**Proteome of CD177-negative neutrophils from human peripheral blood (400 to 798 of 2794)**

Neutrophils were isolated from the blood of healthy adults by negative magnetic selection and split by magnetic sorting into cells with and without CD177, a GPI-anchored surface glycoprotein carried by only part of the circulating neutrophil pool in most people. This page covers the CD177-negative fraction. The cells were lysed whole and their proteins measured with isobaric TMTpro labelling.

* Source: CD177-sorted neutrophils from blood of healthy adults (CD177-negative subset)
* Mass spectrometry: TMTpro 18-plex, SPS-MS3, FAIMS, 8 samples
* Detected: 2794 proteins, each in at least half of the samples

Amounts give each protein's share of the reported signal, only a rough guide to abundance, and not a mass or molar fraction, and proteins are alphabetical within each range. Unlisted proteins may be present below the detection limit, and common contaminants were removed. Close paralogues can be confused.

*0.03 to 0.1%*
gene	description
ABHD10	Palmitoyl-protein thioesterase ABHD10, mitochondrial
ACADM	Medium-chain specific acyl-CoA dehydrogenase, mitochondrial
ACAP1	Arf-GAP with coiled-coil, ANK repeat and PH domain-containing protein 1
ACAT1	Acetyl-CoA acetyltransferase, mitochondrial
ACOT11	Acyl-coenzyme A thioesterase 11
ACOX1	Peroxisomal acyl-coenzyme A oxidase 1
ACTR1A	Alpha-centractin
ADA2	Adenosine deaminase 2
ADAM10	Disintegrin and metalloproteinase domain-containing protein 10
ADAM8	Disintegrin and metalloproteinase domain-containing protein 8
ADK	Adenosine kinase
ADSS2	Adenylosuccinate synthetase isozyme 2
ALDH16A1	Aldehyde dehydrogenase family 16 member A1
ALDH3B1	Aldehyde dehydrogenase family 3 member B1
ALDH4A1	Delta-1-pyrroline-5-carboxylate dehydrogenase, mitochondrial
ALDH9A1	4-trimethylaminobutyraldehyde dehydrogenase
ALOX5AP	Arachidonate 5-lipoxygenase-activating protein
AMPD3	AMP deaminase 3
ANKRD44	Serine/threonine-protein phosphatase 6 regulatory ankyrin repeat subunit B
ANTXR2	Anthrax toxin receptor 2
AP1M1	AP-1 complex subunit mu-1
AP2B1	AP-2 complex subunit beta
AP2M1	AP-2 complex subunit mu
AP3D1	AP-3 complex subunit delta-1
APIP	Methylthioribulose-1-phosphate dehydratase
APRT	Adenine phosphoribosyltransferase
ARAP1	Arf-GAP with Rho-GAP domain, ANK repeat and PH domain-containing protein 1
ARF4	ADP-ribosylation factor 4
ARHGAP15	Rho GTPase-activating protein 15
ARHGAP9	Rho GTPase-activating protein 9
ARMT1	Damage-control phosphatase ARMT1
ARPC3	Actin-related protein 2/3 complex subunit 3
ARRB2	Beta-arrestin-2
ASAP1	Arf-GAP with SH3 domain, ANK repeat and PH domain-containing protein 1
ASL	Argininosuccinate lyase
ASRGL1	Isoaspartyl peptidase/L-asparaginase
ATL3	Atlastin-3
ATP11B	Phospholipid-transporting ATPase IF
ATP1A1	Sodium/potassium-transporting ATPase subunit alpha-1
ATP5PD	ATP synthase peripheral stalk subunit d, mitochondrial
ATP6V1E1	V-type proton ATPase subunit E 1
ATP6V1H	V-type proton ATPase subunit H
ATP8A1	Phospholipid-transporting ATPase IA
AZU1	Azurocidin
B2M	Beta-2-microglobulin
BAX	Apoptosis regulator BAX
BLMH	Bleomycin hydrolase
BLVRA	Biliverdin reductase A
BSG	Basigin
BZW1	eIF5-mimic protein 2
CAB39	Calcium-binding protein 39
CALM3	Calmodulin-3
CAPZA1	F-actin-capping protein subunit alpha-1
CARS1	Cysteine--tRNA ligase, cytoplasmic
CBL	E3 ubiquitin-protein ligase CBL
CCT4	T-complex protein 1 subunit delta
CD46	Membrane cofactor protein
CD53	Leukocyte surface antigen CD53
CD59	CD59 glycoprotein
CD63	CD63 antigen
CD93	Complement component C1q receptor
CDC42	Cell division control protein 42 homolog
CFP	Properdin
CHUK	Inhibitor of nuclear factor kappa-B kinase subunit alpha
CKAP5	Cytoskeleton-associated protein 5
CLEC5A	C-type lectin domain family 5 member A
CNOT1	CCR4-NOT transcription complex subunit 1
CNP	2',3'-cyclic-nucleotide 3'-phosphodiesterase
COMMD5	COMM domain-containing protein 5
COPG1	Coatomer subunit gamma-1
COPS2	COP9 signalosome complex subunit 2
CORO1C	Coronin-1C
COX6C	Cytochrome c oxidase subunit 6C
CRISP3	Cysteine-rich secretory protein 3
CRISPLD2	Cysteine-rich secretory protein LCCL domain-containing 2
CSK	Tyrosine-protein kinase CSK
CSNK2B	Casein kinase II subunit beta
CTBS	Di-N-acetylchitobiase
CUL2	Cullin-2
CUL3	Cullin-3
CUL4B	Cullin-4B
CYB5R1	NADH-cytochrome b5 reductase 1
CYRIB	CYFIP-related Rac1 interactor B
DCPS	m7GpppX diphosphatase
DCTN3	Dynactin subunit 3
DDT	D-dopachrome decarboxylase
DEF6	Differentially expressed in FDCP 6 homolog
DENND3	DENN domain-containing protein 3
DERA	Deoxyribose-phosphate aldolase
DHRS7	Dehydrogenase/reductase SDR family member 7
DHX9	ATP-dependent RNA helicase A
DNAJC3	DnaJ homolog subfamily C member 3
DOCK5	Dedicator of cytokinesis protein 5
DOK3	Docking protein 3
DYRK1A	Dual specificity tyrosine-phosphorylation-regulated kinase 1A
ECHS1	Enoyl-CoA hydratase, mitochondrial
ECPAS	Proteasome adapter and scaffold protein ECM29
EIF2S1	Eukaryotic translation initiation factor 2 subunit 1
EIF3B	Eukaryotic translation initiation factor 3 subunit B
EIF3C	Eukaryotic translation initiation factor 3 subunit C
EIF3D	Eukaryotic translation initiation factor 3 subunit D
EIF3H	Eukaryotic translation initiation factor 3 subunit H
EIF4A1	Eukaryotic initiation factor 4A-I
EIF4A2	Eukaryotic initiation factor 4A-II
EIF4A3	Eukaryotic initiation factor 4A-III
EIF4G2	Eukaryotic translation initiation factor 4 gamma 2
ELMO1	Engulfment and cell motility protein 1
EML2	Echinoderm microtubule-associated protein-like 2
EML4	Echinoderm microtubule-associated protein-like 4
EPRS1	Bifunctional glutamate/proline--tRNA ligase
ERAP1	Endoplasmic reticulum aminopeptidase 1
ERLIN1	Erlin-1
ETFDH	Electron transfer flavoprotein-ubiquinone oxidoreductase, mitochondrial
EXOC5	Exocyst complex component 5
EZR	Ezrin
FAH	Fumarylacetoacetase
FCAR	Immunoglobulin alpha Fc receptor
FCER1G	High affinity immunoglobulin epsilon receptor subunit gamma
FGD4	FYVE, RhoGEF and PH domain-containing protein 4
FGL2	Fibroleukin
FPR1	fMet-Leu-Phe receptor
FTH1	Ferritin heavy chain
FUBP1	Far upstream element-binding protein 1
GAPVD1	GTPase-activating protein and VPS9 domain-containing protein 1
GART	Trifunctional purine biosynthetic protein adenosine-3
GBA1	Lysosomal acid glucosylceramidase
GC	Vitamin D-binding protein
GCN1	Stalled ribosome sensor GCN1
GDI1	Rab GDP dissociation inhibitor alpha
GGCT	Gamma-glutamylcyclotransferase
GLG1	Golgi apparatus protein 1
GLIPR2	Golgi-associated plant pathogenesis-related protein 1
GLO1	Lactoylglutathione lyase
GLOD4	Glyoxalase domain-containing protein 4
GLRX	Glutaredoxin-1
GLUD1	Glutamate dehydrogenase 1, mitochondrial
GM2A	Ganglioside GM2 activator
GNAQ	Guanine nucleotide-binding protein G(q) subunit alpha
GNG5	Guanine nucleotide-binding protein G(I)/G(S)/G(O) subunit gamma-5
GNS	N-acetylglucosamine-6-sulfatase
GOT1	Aspartate aminotransferase, cytoplasmic
GOT2	Aspartate aminotransferase, mitochondrial
GPD1L	Glycerol-3-phosphate dehydrogenase 1-like protein
GPR84	G-protein coupled receptor 84
GRB2	Growth factor receptor-bound protein 2
GRK2	Beta-adrenergic receptor kinase 1
GRN	Progranulin
GSS	Glutathione synthetase
GSTO1	Glutathione S-transferase omega-1
GUSB	Beta-glucuronidase
H1-0	Histone H1.0
H1-10	Histone H1.10
H1-3	Histone H1.3
H6PD	GDH/6PGL endoplasmic bifunctional protein
HBB	Hemoglobin subunit beta
HEBP2	Heme-binding protein 2
HEXA	Beta-hexosaminidase subunit alpha
HEXB	Beta-hexosaminidase subunit beta
HGS	Hepatocyte growth factor-regulated tyrosine kinase substrate
HK2	Hexokinase-2
HM13	Signal peptide peptidase
HNRNPA2B1	Heterogeneous nuclear ribonucleoproteins A2/B1
HNRNPC	Heterogeneous nuclear ribonucleoproteins C1/C2
HNRNPK	Heterogeneous nuclear ribonucleoprotein K
HNRNPL	Heterogeneous nuclear ribonucleoprotein L
HNRNPM	Heterogeneous nuclear ribonucleoprotein M
HP1BP3	Heterochromatin protein 1-binding protein 3
HSD17B4	Peroxisomal multifunctional enzyme type 2
HSP90AB1	Heat shock protein HSP 90-beta
HTATIP2	Protein HTATIP2
IARS1	Isoleucine--tRNA ligase, cytoplasmic
IDH2	Isocitrate dehydrogenase [NADP], mitochondrial
IGHG1	Immunoglobulin heavy constant gamma 1
IGLC2	Immunoglobulin lambda constant 2
IL16	Pro-interleukin-16
ILF2	Interleukin enhancer-binding factor 2
IST1	IST1 homolog
ITPRIP	Inositol 1,4,5-trisphosphate receptor-interacting protein
JUP	Junction plakoglobin
KARS1	Lysine--tRNA ligase
KIF5B	Kinesin-1 heavy chain
KLC1	Kinesin light chain 1
LAMP1	Lysosome-associated membrane glycoprotein 1
LAP3	Cytosol aminopeptidase
LGALS3	Galectin-3
LILRB2	Leukocyte immunoglobulin-like receptor subfamily B member 2
LIMS1	LIM and senescent cell antigen-like-containing domain protein 1
LPCAT3	Lysophospholipid acyltransferase 5
LSM4	U6 snRNA-associated Sm-like protein LSm4
LY75	Lymphocyte antigen 75
LYN	Tyrosine-protein kinase Lyn
LYPLA1	Acyl-protein thioesterase 1
MACROH2A1	Core histone macro-H2A.1
MAN2B1	Lysosomal alpha-mannosidase
MANBA	Beta-mannosidase
MANF	Mesencephalic astrocyte-derived neurotrophic factor
MAP2K1	Dual specificity mitogen-activated protein kinase kinase 1
MAPRE1	Microtubule-associated protein RP/EB family member 1
MAT2B	Methionine adenosyltransferase 2 subunit beta
MATR3	Matrin-3
MCU	Calcium uniporter protein, mitochondrial
MFSD10	Major facilitator superfamily domain-containing protein 10
MICAL1	[F-actin]-monooxygenase MICAL1
MICU1	Calcium uptake protein 1, mitochondrial
MOGS	Mannosyl-oligosaccharide glucosidase
MPST	3-mercaptopyruvate sulfurtransferase
MSRA	Mitochondrial peptide methionine sulfoxide reductase
MTAP	S-methyl-5'-thioadenosine phosphorylase
MTHFD1	C-1-tetrahydrofolate synthase, cytoplasmic
MTHFS	5-formyltetrahydrofolate cyclo-ligase
MYCBP2	E3 ubiquitin-protein ligase MYCBP2
MYL12B	Myosin regulatory light chain 12B
MYO5A	Unconventional myosin-Va
NAGK	N-acetyl-D-glucosamine kinase
NAPA	Alpha-soluble NSF attachment protein
NBEAL2	Neurobeachin-like protein 2
NCL	Nucleolin
NCSTN	Nicastrin
NEDD4	E3 ubiquitin-protein ligase NEDD4
NIPSNAP3A	Protein NipSnap homolog 3A
NIT1	Deaminated glutathione amidase
NIT2	Omega-amidase NIT2
NPM1	Nucleophosmin
NPTN	Neuroplastin
NQO2	Ribosyldihydronicotinamide dehydrogenase [quinone]
NUP205	Nuclear pore complex protein Nup205
OLR1	Oxidized low-density lipoprotein receptor 1
ORM2	Alpha-1-acid glycoprotein 2
OSTF1	Osteoclast-stimulating factor 1
PACSIN2	Protein kinase C and casein kinase substrate in neurons protein 2
PAICS	Bifunctional phosphoribosylaminoimidazole carboxylase/phosphoribosylaminoimidazole succinocarboxamide synthetase
PARK7	Parkinson disease protein 7
PCMT1	Protein-L-isoaspartate(D-aspartate) O-methyltransferase
PDIA4	Protein disulfide-isomerase A4
PDLIM7	PDZ and LIM domain protein 7
PECAM1	Platelet endothelial cell adhesion molecule
PFDN4	Prefoldin subunit 4
PFKFB2	6-phosphofructo-2-kinase/fructose-2,6-bisphosphatase 2
PGGT1B	Geranylgeranyl transferase type-1 subunit beta
PGLYRP1	Peptidoglycan recognition protein 1
PHKA2	Phosphorylase b kinase regulatory subunit alpha, liver isoform
PHKB	Phosphorylase b kinase regulatory subunit beta
PHYKPL	5-phosphohydroxy-L-lysine phospho-lyase
PIK3CD	Phosphatidylinositol 4,5-bisphosphate 3-kinase catalytic subunit delta isoform
PITPNA	Phosphatidylinositol transfer protein alpha isoform
PLD1	Phospholipase D1
PLEK	Pleckstrin
PLSCR1	Phospholipid scramblase 1
PPA2	Inorganic pyrophosphatase 2, mitochondrial
PPM1B	Protein phosphatase 1B
PPP1R7	Protein phosphatase 1 regulatory subunit 7
PPP6C	Serine/threonine-protein phosphatase 6 catalytic subunit
PPP6R3	Serine/threonine-protein phosphatase 6 regulatory subunit 3
PRCP	Lysosomal Pro-X carboxypeptidase
PRDX1	Peroxiredoxin-1
PRDX2	Peroxiredoxin-2
PRDX3	Thioredoxin-dependent peroxide reductase, mitochondrial
PREP	Prolyl endopeptidase
PSMB2	Proteasome subunit beta type-2
PSMB8	Proteasome subunit beta type-8
PSMC4	26S proteasome regulatory subunit 6B
PSMC6	26S proteasome regulatory subunit 10B
PSMD11	26S proteasome non-ATPase regulatory subunit 11
PSMD12	26S proteasome non-ATPase regulatory subunit 12
PSMD3	26S proteasome non-ATPase regulatory subunit 3
PTPA	Serine/threonine-protein phosphatase 2A activator
PTPN1	Tyrosine-protein phosphatase non-receptor type 1
PTPN12	Tyrosine-protein phosphatase non-receptor type 12
PTRHD1	Putative peptidyl-tRNA hydrolase PTRHD1
PTX3	Pentraxin-related protein PTX3
PXN	Paxillin
PYGB	Glycogen phosphorylase, brain form
QSOX1	Sulfhydryl oxidase 1
RAB10	Ras-related protein Rab-10
RAB14	Ras-related protein Rab-14
RAB31	Ras-related protein Rab-31
RAB32	Ras-related protein Rab-32
RAB44	Ras-related protein Rab-44
RABGGTA	Geranylgeranyl transferase type-2 subunit alpha
RAD23B	UV excision repair protein RAD23 homolog B
RALA	Ras-related protein Ral-A
RALY	RNA-binding protein Raly
RAN	GTP-binding nuclear protein Ran
RANBP1	Ran-specific GTPase-activating protein
RAP1A	Ras-related protein Rap-1A
RAP2B	Ras-related protein Rap-2b
RARS1	Arginine--tRNA ligase, cytoplasmic
RASSF2	Ras association domain-containing protein 2
RHEB	GTP-binding protein Rheb
RHOG	Rho-related GTP-binding protein RhoG
RIPOR2	Rho family-interacting cell polarization regulator 2
RMDN1	Regulator of microtubule dynamics protein 1
RNASE2	Non-secretory ribonuclease
RNASE3	Eosinophil cationic protein
ROCK1	Rho-associated protein kinase 1
RP2	Protein XRP2
RPL13	Large ribosomal subunit protein eL13
RPL26	Large ribosomal subunit protein uL24
RPL31	Large ribosomal subunit protein eL31
RPL34	Large ribosomal subunit protein eL34
RPL4	Large ribosomal subunit protein uL4
RPL7	Large ribosomal subunit protein uL30
RPLP0	Large ribosomal subunit protein uL10
RPN1	Dolichyl-diphosphooligosaccharide--protein glycosyltransferase subunit 1
RPS11	Small ribosomal subunit protein uS17
RPS16	Small ribosomal subunit protein uS9
RPS18	Small ribosomal subunit protein uS13
RPS25	Small ribosomal subunit protein eS25
RPS7	Small ribosomal subunit protein eS7
RPS8	Small ribosomal subunit protein eS8
RTCB	RNA-splicing ligase RtcB homolog
RUVBL2	RuvB-like 2
SCP2	Sterol carrier protein 2
SDCBP	Syntenin-1
SDHA	Succinate dehydrogenase [ubiquinone] flavoprotein subunit, mitochondrial
SEC11A	Signal peptidase complex catalytic subunit SEC11A
SEC31A	Protein transport protein Sec31A
SEPTIN6	Septin-6
SF3B1	Splicing factor 3B subunit 1
SF3B3	Splicing factor 3B subunit 3
SFXN1	Sideroflexin-1
SH3BGRL	Adapter SH3BGRL
SIRPA	Tyrosine-protein phosphatase non-receptor type substrate 1
SIRPB1	Signal-regulatory protein beta-1
SKAP2	Src kinase-associated phosphoprotein 2
SKIC3	Superkiller complex protein 3
SLC15A4	Solute carrier family 15 member 4
SLC25A20	Mitochondrial carnitine/acylcarnitine carrier protein
SLC25A24	Mitochondrial adenyl nucleotide antiporter SLC25A24
SNRNP70	U1 small nuclear ribonucleoprotein 70 kDa
SNRPB	Small nuclear ribonucleoprotein-associated proteins B and B'
SNRPD2	Small nuclear ribonucleoprotein Sm D2
SOD1	Superoxide dismutase [Cu-Zn]
SOD2	Superoxide dismutase [Mn], mitochondrial
SORL1	Sortilin-related receptor
SRGN	Serglycin
SRI	Sorcin
SSB	Lupus La protein
STAT1	Signal transducer and activator of transcription 1-alpha/beta
STEAP4	Metalloreductase STEAP4
STRAP	Serine-threonine kinase receptor-associated protein
STXBP2	Syntaxin-binding protein 2
SUCLG2	Succinate--CoA ligase [GDP-forming] subunit beta, mitochondrial
SVIL	Supervillin
SYNCRIP	Heterogeneous nuclear ribonucleoprotein Q
SYTL1	Synaptotagmin-like protein 1
TAGLN2	Transgelin-2
TBC1D13	TBC1 domain family member 13
TBC1D9B	TBC1 domain family member 9B
TBCA	Tubulin-specific chaperone A
TBCB	Tubulin-folding cofactor B
TBXAS1	Thromboxane-A synthase
TCN1	Transcobalamin-1
TES	Testin
TGFBRAP1	Transforming growth factor-beta receptor-associated protein 1
TIMP1	Metalloproteinase inhibitor 1
TKFC	Triokinase/FMN cyclase
TMED10	Transmembrane emp24 domain-containing protein 10
TMEM30A	Cell cycle control protein 50A
TMEM43	Transmembrane protein 43
TMX3	Protein disulfide-isomerase TMX3
TNFAIP8	Tumor necrosis factor alpha-induced protein 8
TNFRSF10C	Tumor necrosis factor receptor superfamily member 10C
TOR1AIP1	Torsin-1A-interacting protein 1
TPD52L2	Tumor protein D54
TSG101	Tumor susceptibility gene 101 protein
TSN	Translin
TSPAN14	Tetraspanin-14
TSPO	Translocator protein
TUBA1A	Tubulin alpha-1A chain
TUBB4B	Tubulin beta-4B chain
TXNDC5	Thioredoxin domain-containing protein 5
TXNRD1	Thioredoxin reductase 1, cytoplasmic
U2AF2	Splicing factor U2AF 65 kDa subunit
UBA6	Ubiquitin-like modifier-activating enzyme 6
UBE2I	SUMO-conjugating enzyme UBC9
UBE2N	Ubiquitin-conjugating enzyme E2 N
UFD1	Ubiquitin recognition factor in ER-associated degradation protein 1
UFL1	E3 UFM1-protein ligase 1
UGGT1	UDP-glucose:glycoprotein glucosyltransferase 1
USO1	General vesicular transport factor p115
USP14	Ubiquitin carboxyl-terminal hydrolase 14
USP15	Ubiquitin carboxyl-terminal hydrolase 15
USP5	Ubiquitin carboxyl-terminal hydrolase 5
USP7	Ubiquitin carboxyl-terminal hydrolase 7
VAT1	Synaptic vesicle membrane protein VAT-1 homolog
VAV1	Proto-oncogene vav
VBP1	Prefoldin subunit 3
VPS11	Vacuolar protein sorting-associated protein 11 homolog
VPS26A	Vacuolar protein sorting-associated protein 26A
VPS26B	Vacuolar protein sorting-associated protein 26B
VPS35	Vacuolar protein sorting-associated protein 35
VPS4B	Vacuolar protein sorting-associated protein 4B
WASHC5	WASH complex subunit 5
XPO7	Exportin-7
XPOT	Exportin-T
YWHAB	14-3-3 protein beta/alpha
YWHAG	14-3-3 protein gamma
ZZEF1	Zinc finger ZZ-type and EF-hand domain-containing protein 1